## Rv1405c – Uncharacterized protein Rv1405c, Mycobacterium tuberculosis

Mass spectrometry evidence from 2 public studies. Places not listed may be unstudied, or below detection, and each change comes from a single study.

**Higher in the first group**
• DETA/NO (6 h) vs untreated — Mycobacterium tuberculosis H37Rv cultured in Middlebrook 7H9 broth — 13× (n=3)
• DETA/NO (20 h) vs untreated — Mycobacterium tuberculosis H37Rv cultured in Middlebrook 7H9 broth — 90× (n=3)
• acid stress pH 4.5 vs pH 6.5 — culture filtrate of Mycobacterium tuberculosis clinical isolate S169 cultures — quantified only in pH 4.5 (n=3)